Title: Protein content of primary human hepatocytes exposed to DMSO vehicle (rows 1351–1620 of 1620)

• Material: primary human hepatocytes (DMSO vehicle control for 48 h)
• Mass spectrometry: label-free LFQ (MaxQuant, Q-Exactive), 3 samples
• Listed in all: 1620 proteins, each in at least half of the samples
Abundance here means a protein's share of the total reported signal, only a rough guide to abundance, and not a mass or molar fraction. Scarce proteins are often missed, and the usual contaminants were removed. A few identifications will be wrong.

HNRNPM [P52272]: 61 ppm; SHTN1 [A0MZ66]: 61 ppm; VBP1 [P61758]: 60 ppm; PMVK [Q15126]: 60 ppm; MTAP [Q13126]: 60 ppm; PSMB9 [P28065]: 60 ppm; PTER [Q96BW5]: 60 ppm; EGFR [P00533]: 60 ppm; COPS2 [P61201]: 59 ppm; PPM1A/PPM1B [P35813]: 59 ppm; CYP4F11 [Q9HBI6]: 59 ppm; ELOB [Q15370]: 59 ppm; GMPPA [Q96IJ6]: 59 ppm; ERLIN1 [O75477]: 59 ppm; AP2B1 [P63010]: 59 ppm; BCS1L [Q9Y276]: 59 ppm; MIA3 [Q5JRA6]: 58 ppm; OPTN [Q96CV9]: 58 ppm; APOO [Q9BUR5]: 58 ppm; SGTA [O43765]: 58 ppm; OGDHL [Q9ULD0]: 58 ppm; HDHD2 [Q9H0R4]: 58 ppm; GLS2 [Q9UI32]: 58 ppm; U2AF1 [Q01081]: 57 ppm.
LRP1 [Q07954]: 57 ppm; IDE [P14735]: 57 ppm; EIF3M [Q7L2H7]: 57 ppm; ABCC6 [O95255]: 57 ppm; DSP [P15924]: 57 ppm; CAST [P20810]: 57 ppm; ABCB11 [O95342]: 56 ppm; COMTD1 [Q86VU5]: 56 ppm; PSME3 [P61289]: 56 ppm; GNA13 [Q14344]: 56 ppm; DYNLRB1/DYNLRB2 [Q9NP97]: 56 ppm; EIF5B [O60841]: 56 ppm; PHKB [Q93100]: 56 ppm; MICOS13 [Q5XKP0]: 55 ppm; AP1G1 [O43747]: 55 ppm; OSTF1 [Q92882]: 55 ppm; EIF2B3 [Q9NR50]: 55 ppm; SEC24D [O94855]: 54 ppm; PITPNA [Q00169]: 54 ppm; ACSL3 [O95573]: 54 ppm; ASGR2 [P07307]: 54 ppm; EIF3E [P60228]: 53 ppm; CORO1C [Q9ULV4]: 53 ppm; PRKCA/PRKCB [P17252]: 53 ppm.
UGT2A3 [Q6UWM9]: 53 ppm; TNKS1BP1 [Q9C0C2]: 53 ppm; PREP [P48147]: 53 ppm; VPS26A [O75436]: 52 ppm; VAMP3/VAMP2/VAMP1 [Q15836]: 52 ppm; NUCB2 [P80303]: 52 ppm; ATAD3A [Q9NVI7]: 52 ppm; SNX12 [Q9UMY4]: 51 ppm; HNRNPAB [Q99729]: 51 ppm; DNM2 [P50570]: 51 ppm; ARFGAP2 [Q8N6H7]: 51 ppm; TOMM6 [Q96B49]: 51 ppm; TSFM [P43897]: 50 ppm; TARDBP [Q13148]: 50 ppm; DPP9 [Q86TI2]: 50 ppm; HMOX2 [P30519]: 50 ppm; UFL1 [O94874]: 50 ppm; BAG2 [O95816]: 50 ppm; TIMM44 [O43615]: 50 ppm; SEC14L4 [Q9UDX3]: 50 ppm; CHDH [Q8NE62]: 50 ppm; CUTC [Q9NTM9]: 50 ppm; FGA [P02671]: 50 ppm; TFAM [Q00059]: 50 ppm.
PARVA [Q9NVD7]: 50 ppm; THOP1 [P52888]: 49 ppm; TNS1 [Q9HBL0]: 49 ppm; COX7A2L [O14548]: 49 ppm; SUGT1 [Q9Y2Z0]: 49 ppm; IPO7 [O95373]: 49 ppm; HEXB [P07686]: 49 ppm; XPNPEP3 [Q9NQH7]: 49 ppm; GFM1 [Q96RP9]: 49 ppm; TSN [Q15631]: 49 ppm; TNPO1/TNPO2 [Q92973]: 49 ppm; TIMM23 [O14925]: 48 ppm; TRAM1 [Q15629]: 48 ppm; NLN [Q9BYT8]: 48 ppm; EIF2A [Q9BY44]: 48 ppm; LRRC47 [Q8N1G4]: 47 ppm; RMDN2 [Q96LZ7]: 47 ppm; SRXN1 [Q9BYN0]: 47 ppm; AKAP1 [Q92667]: 47 ppm; IGF2R [P11717]: 47 ppm; XPO1 [O14980]: 47 ppm; DPP7 [Q9UHL4]: 47 ppm; FLII [Q13045]: 47 ppm; HNRNPH2 [P55795]: 47 ppm.
OSBP [P22059]: 46 ppm; TRIM25 [Q14258]: 46 ppm; SNX2 [O60749]: 46 ppm; PLIN3 [O60664]: 46 ppm; ABCB1 [P08183]: 46 ppm; GGACT [Q9BVM4]: 46 ppm; AHCYL1/AHCYL2 [O43865]: 46 ppm; GDI1 [P31150]: 45 ppm; METAP2 [P50579]: 45 ppm; SDF4 [Q9BRK5]: 45 ppm; L2HGDH [Q9H9P8]: 45 ppm; DNAJC11 [Q9NVH1]: 45 ppm; PRCP [P42785]: 45 ppm; ACY3 [Q96HD9]: 45 ppm; DDX17 [Q92841]: 44 ppm; PRMT5 [O14744]: 44 ppm; SEC63 [Q9UGP8]: 44 ppm; TMEM14C [Q9P0S9]: 44 ppm; SRI [P30626]: 44 ppm; TK2 [O00142]: 44 ppm; SERPINE1 [P05121]: 44 ppm; TMOD3 [Q9NYL9]: 44 ppm; LMF2 [Q9BU23]: 44 ppm; SEC62 [Q99442]: 44 ppm.
PHYKPL [Q8IUZ5]: 43 ppm; TM9SF2 [Q99805]: 43 ppm; CCDC50 [Q8IVM0]: 43 ppm; STT3B [Q8TCJ2]: 43 ppm; PSMD9 [O00233]: 43 ppm; IDH3A [P50213]: 43 ppm; SYAP1 [Q96A49]: 42 ppm; FUOM [A2VDF0]: 42 ppm; MRI1 [Q9BV20]: 42 ppm; NOL3 [O60936]: 42 ppm; AQP9 [O43315]: 42 ppm; DDX3X/DDX3Y [O00571]: 41 ppm; SNTB1 [Q13884]: 41 ppm; LMNA [P02545]: 41 ppm; HDHD5 [Q9BXW7]: 41 ppm; PDAP1 [Q13442]: 41 ppm; PRKAG1 [P54619]: 41 ppm; ATAD1 [Q8NBU5]: 41 ppm; PURA [Q00577]: 41 ppm; SKIC8 [Q9GZS3]: 41 ppm; LARS1 [Q9P2J5]: 41 ppm; PPP2R2A/PPP2R2D [P63151]: 41 ppm; ROMO1 [P60602]: 41 ppm; HM13 [Q8TCT9]: 41 ppm.
RHOT2 [Q8IXI1]: 41 ppm; ITPA [Q9BY32]: 40 ppm; DNAJB1 [P25685]: 40 ppm; TJP2 [Q9UDY2]: 40 ppm; TXNDC12 [O95881]: 40 ppm; SLC3A2 [P08195]: 40 ppm; IPO5 [O00410]: 39 ppm; USP7 [Q93009]: 39 ppm; NONO [Q15233]: 39 ppm; NUDT6 [P53370]: 39 ppm; CTBP1 [Q13363]: 39 ppm; DNAJA3 [Q96EY1]: 39 ppm; MARS1 [P56192]: 39 ppm; TOMM40 [O96008]: 38 ppm; SNRPD2 [P62316]: 38 ppm; COPS4 [Q9BT78]: 38 ppm; IAH1 [Q2TAA2]: 37 ppm; GUK1 [Q16774]: 37 ppm; SNX5 [Q9Y5X3]: 37 ppm; LSM2 [Q9Y333]: 37 ppm; BAG6 [P46379]: 37 ppm; GORASP2 [Q9H8Y8]: 36 ppm; GMFB [P60983]: 36 ppm; AP2A1 [O95782]: 36 ppm.
CACYBP [Q9HB71]: 36 ppm; NMT1 [P30419]: 36 ppm; MPDU1 [O75352]: 36 ppm; PPCS [Q9HAB8]: 36 ppm; EMC1 [Q8N766]: 36 ppm; MX1 [P20591]: 36 ppm; PACSIN3 [Q9UKS6]: 35 ppm; HSPH1 [Q92598]: 35 ppm; DDX6 [P26196]: 35 ppm; CHMP5 [Q9NZZ3]: 35 ppm; MAN2C1 [Q9NTJ4]: 35 ppm; CHMP4B [Q9H444]: 35 ppm; ADPRS [Q9NX46]: 35 ppm; SDCBP [O00560]: 34 ppm; DDI2 [Q5TDH0]: 34 ppm; CIAO1 [O76071]: 34 ppm; PDHX [O00330]: 34 ppm; CNP [P09543]: 34 ppm; INF2 [Q27J81]: 34 ppm; FN1 [P02751]: 34 ppm; FADS2 [O95864]: 34 ppm; FDFT1 [P37268]: 33 ppm; NSF [P46459]: 33 ppm; SHPK [Q9UHJ6]: 33 ppm.
TTLL12 [Q14166]: 33 ppm; OTULIN [Q96BN8]: 32 ppm; RUVBL1 [Q9Y265]: 32 ppm; FUBP3 [Q96I24]: 32 ppm; ARPC1A [Q92747]: 32 ppm; UBE2Z [Q9H832]: 32 ppm; RAB8A [P61006]: 32 ppm; DCTD [P32321]: 31 ppm; UBR4 [Q5T4S7]: 31 ppm; PLAA [Q9Y263]: 31 ppm; GNAS [P63092]: 31 ppm; TBL2 [Q9Y4P3]: 31 ppm; PSMD5 [Q16401]: 31 ppm; CPM [P14384]: 29 ppm; CTNNA2 [P26232]: 29 ppm; COPS5 [Q92905]: 29 ppm; TGFBI [Q15582]: 29 ppm; ZC3H15 [Q8WU90]: 29 ppm; ST6GAL1 [P15907]: 28 ppm; DMD [P11532]: 28 ppm; ECPAS [Q5VYK3]: 28 ppm; CAP2 [P40123]: 28 ppm; SRSF1 [Q07955]: 27 ppm; EML2 [O95834]: 27 ppm.
FAM120A [Q9NZB2]: 26 ppm; GNS [P15586]: 26 ppm; PTGR3 [Q8N4Q0]: 26 ppm; DGAT1 [O75907]: 26 ppm; CARS1 [P49589]: 26 ppm; GET3 [O43681]: 26 ppm; ABCB10 [Q9NRK6]: 26 ppm; GPS1 [Q13098]: 26 ppm; SDS [P20132]: 25 ppm; DNM1L [O00429]: 25 ppm; GPHN [Q9NQX3]: 25 ppm; EGLN1/EGLN3 [Q9GZT9]: 25 ppm; HBS1L [Q9Y450]: 25 ppm; TBCB [Q99426]: 24 ppm; OPA1 [O60313]: 24 ppm; ENDOG [Q14249]: 24 ppm; GCKR [Q14397]: 24 ppm; ENOSF1 [Q7L5Y1]: 24 ppm; MAP2K3/MAP2K6 [P46734]: 24 ppm; MAN2A1 [Q16706]: 24 ppm; GOLPH3/GOLPH3L [Q9H4A6]: 24 ppm; SPATS2L [Q9NUQ6]: 24 ppm; ATL2 [Q8NHH9]: 24 ppm; UMPS [P11172]: 24 ppm.
PLIN4 [Q96Q06]: 23 ppm; HTRA2 [O43464]: 23 ppm; COQ8A [Q8NI60]: 23 ppm; IPO4 [Q8TEX9]: 23 ppm; ADAM10 [O14672]: 22 ppm; GMDS [O60547]: 22 ppm; PFAS [O15067]: 22 ppm; DPM3 [Q9P2X0]: 22 ppm; CDK5RAP3 [Q96JB5]: 22 ppm; TPM4 [P67936]: 22 ppm; AMBP [P02760]: 22 ppm; KTN1 [Q86UP2]: 21 ppm; PTMA [P06454]: 20 ppm; ITGB5 [P18084]: 20 ppm; NAA15/NAA16 [Q9BXJ9]: 20 ppm; ABCF3 [Q9NUQ8]: 20 ppm; ACSF3 [Q4G176]: 19 ppm; S100A6 [P06703]: 19 ppm; S100A9 [P06702]: 19 ppm; NAPG [Q99747]: 19 ppm; EEA1 [Q15075]: 19 ppm; PTCD3 [Q96EY7]: 18 ppm; KIF5B [P33176]: 18 ppm; XPNPEP1 [Q9NQW7]: 17 ppm.
RIC8A [Q9NPQ8]: 17 ppm; PDLIM2 [Q96JY6]: 17 ppm; ME2 [P23368]: 16 ppm; VPS4B/VPS4A/FIGNL1 [O75351]: 16 ppm; ABHD2 [P08910]: 14 ppm; ACAD8 [Q9UKU7]: 14 ppm.